# Rattus norvegicus Sptbn1 – Spectrin beta chain

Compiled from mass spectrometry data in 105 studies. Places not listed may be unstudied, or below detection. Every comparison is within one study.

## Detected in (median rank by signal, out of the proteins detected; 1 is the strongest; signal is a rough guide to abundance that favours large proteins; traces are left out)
- neurointermediate lobe of pituitary — no. 10 of 7400 (2 studies, 9 to 11)
- cardiomyocyte-neuron co-culture — no. 8 of 2500 (1 study)
- medial amygdala — no. 15 of 4500 (1 study)
- medial prefrontal cortex — no. 18 of 4500 (1 study)
- hippocampus — no. 20 of 4400 (9 studies, middle half 10 to 60)
- visual cortex — no. 15 of 1900 (1 study)
- neocortex — no. 20 of 3300 (1 study)
- R28 cells — no. 25 of 4200 (1 study)
- biotube graft — no. 26 of 1600 (1 study)
- primitive heart tube — no. 68 of 7100 (1 study)
- oligodendrocyte precursor cells — no. 48 of 3400 (1 study)
- frontal cortex — no. 72 of 5800 (2 studies, 9 to 140)
- thymus — no. 66 of 3800 (1 study)
- cardiac fibroblasts — no. 60 of 2800 (1 study)
- cerebellum molecular layer — no. 82 of 5100 (1 study)
- Sertoli cells — no. 83 of 4400 (1 study)
- brain — no. 82 of 3300 (5 studies, 25 to 180)
- trigeminal ganglion — no. 100 of 4800 (1 study)
- left atrium — no. 110 of 5600 (1 study)
- lung — no. 130 of 7600 (2 studies, 120 to 140)
- right atrium — no. 120 of 5700 (1 study)
- nucleus accumbens — no. 120 of 5900 (2 studies, 24 to 220)
- cortical neurons — no. 92 of 3300 (2 studies, 30 to 150)
- cerebellar white matter — no. 120 of 4900 (1 study)
- astrocytes — no. 100 of 2200 (2 studies, 83 to 120)
- cerebral cortex — no. 140 of 3900 (1 study)
- INS-1 cells — no. 160 of 5000 (1 study)
- glomerulus — no. 180 of 6200 (1 study)
- heart primordium — no. 200 of 7200 (1 study)
- cochlea — no. 110 of 2000 (1 study)
- cardiomyocytes — no. 160 of 4000 (3 studies, 22 to 320)
- right ventricle — no. 180 of 5300 (1 study)
- colon — no. 110 of 1800 (1 study)
- left ventricle — no. 220 of 5400 (1 study)
- heart — no. 180 of 3200 (10 studies, middle half 130 to 350)
- kidney — no. 260 of 6200 (4 studies, 200 to 280)
- INS-1E cells — no. 270 of 6300 (2 studies, 58 to 480)
- prostate — no. 220 of 3900 (1 study)
- kidney tubules — no. 280 of 5900 (1 study)
- spermatids — no. 240 of 4200 (1 study)
- heart left ventricle — no. 210 of 3000 (4 studies, 21 to 700)
- spinal cord — no. 370 of 6700 (2 studies, 270 to 470)
- spermatocytes — no. 330 of 4300 (1 study)
- spinal dorsal horn — no. 210 of 1700 (1 study)
- ependymal cells — no. 180 of 1100 (1 study)
- PC12 cells — no. 340 of 3700 (2 studies, 310 to 370)
- RCS cells — no. 340 of 3400 (1 study)
- cultured neuronal cells — no. 470 of 6300 (1 study)
- C6 cells — no. 180 of 770 (1 study)
- liver microtissues — no. 210 of 880 (1 study)
- atrial cardiomyocytes — no. 480 of 4400 (1 study)
- bone marrow mesenchymal stromal cells — no. 680 of 7300 (1 study)
- blood — no. 330 of 1400 (1 study)
- ovary — no. 440 of 2400 (1 study)
- liver — no. 550 of 3500 (8 studies, middle half 270 to 740)
- submandibular gland — no. 660 of 4700 (1 study)
- skeletal muscle — no. 570 of 3400 (1 study)
- bronchoalveolar lavage fluid — no. 320 of 1100 (1 study)
- testis — no. 690 of 4400 (2 studies, 640 to 730)
- retina — no. 220 of 350 (1 study)
- plantaris muscle — no. 440 of 1100 (1 study)
- NR8383 cells — no. 1200 of 6000 (1 study)
- periodontal ligament — no. 420 of 600 (1 study)
- cerebrospinal fluid — no. 600 of 990 (1 study)
- urine — no. 920 of 1900 (1 study)

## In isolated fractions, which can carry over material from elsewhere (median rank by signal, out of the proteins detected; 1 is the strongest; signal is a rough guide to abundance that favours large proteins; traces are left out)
- hippocampus, synaptoneurosomes — no. 3 of 3800 (1 study)
- forebrain, postsynaptic density lattice — no. 1 of 360 (1 study)
- frontal cortex, synaptosomes — no. 6 of 6700 (1 study)
- striatum, membranes — no. 35 of 2400 (1 study)
- INS-1E cells, nucleus — no. 72 of 9300 (1 study)
- cardiomyocytes, membranes and myofilaments — no. 32 of 1500 (1 study)
- right ventricle, mitochondria — no. 55 of 2500 (1 study)
- outer renal cortex, depleted of abundant proteins — no. 56 of 1500 (1 study)
- juxtamedullary renal cortex, depleted of abundant proteins — no. 56 of 1500 (1 study)
- L6 myoblasts, membranes — no. 180 of 6200 (1 study)
- heart, mitochondria — no. 79 of 790 (1 study)
- hippocampus, synaptosomes — no. 190 of 2100 (1 study)
- cultured neuronal cells, culture medium — no. 250 of 2900 (1 study)
- INS-1E cells, cytoplasm — no. 440 of 6800 (1 study)
- neonatal ventricular myocytes, culture medium — no. 140 of 620 (1 study)
- kidney, mitochondria — no. 210 of 810 (1 study)
- brain, synaptic vesicles — no. 550 of 2300 (2 studies, 400 to 700)
- INS-1E cells, membranes — no. 1500 of 9300 (1 study)
- liver, microsomes — no. 1300 of 5400 (1 study)

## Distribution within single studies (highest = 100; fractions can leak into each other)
- lung 100, kidney 74, skeletal muscle 22, testis 19
- brain 100, kidney 71, liver 22, testis 21
- microvascular fragment spheroids 100, angiotumoroids 41, tumor cell spheroids 28
- fractions of INS-1E cells: nucleus 100, cytoplasm 17, whole 11, membranes 3

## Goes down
- angiotumoroid (tumor cells plus microvascular fragments) vs microvascular fragment spheroid — angiotumoroids of primary rat breast tumor cells co-cultured with adipose-derived microvascular fragments in low-attachment culture vs spheroids of rat adipose-derived microvascular fragments grown in low-attachment culture — 2.4× (n=4)
- iE-DAP (24 h) vs untreated — rat alveolar macrophage NR8383 cells — 1.5× (n=4)
- iE-DAP with CDX vs iE-DAP alone — rat alveolar macrophage NR8383 cells — 1.9× (n=4)

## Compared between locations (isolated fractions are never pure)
- brain vs liver — Rattus norvegicus — 4.6× higher (n=3)
- C6 glioma cells vs astrocytes — Rattus norvegicus — 2.8× lower (n=11)
- cardiac fibroblasts vs cardiomyocytes — Rattus norvegicus — 2.2× higher (n=3)
- membrane fraction vs total lysate — Rattus norvegicus INS-1E cells — 4.7× lower (n=3)
- nucleus vs total lysate — Rattus norvegicus INS-1E cells — 8.9× higher (n=3)
- kidney vs liver — Rattus norvegicus — 3× higher (n=3)
- left atrium vs left ventricle — heart tissue of rats — 1.5× higher (n=3)
- leg muscle vs kidney — Rattus norvegicus — 3.1× lower (n=4)
- testis vs kidney — Rattus norvegicus — 3.8× lower (n=4)

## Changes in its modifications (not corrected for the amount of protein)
- S1388 phosphorylation (G3V6S0): DNP vs untreated — differentiated rat L6 myotubes — 2.6× higher (n=4)
- S1388 phosphorylation (G3V6S0): aripiprazole vs untreated — differentiated rat L6 myotubes — quantified only in aripiprazole (n=4)
- S257 phosphorylation (A0A0G2K8W9): myocardial hypertrophy and fibrosis model vs control — rat cardiac cells in an in vitro model of myocardial hypertrophy and fibrosis — 1.8× lower (n=3)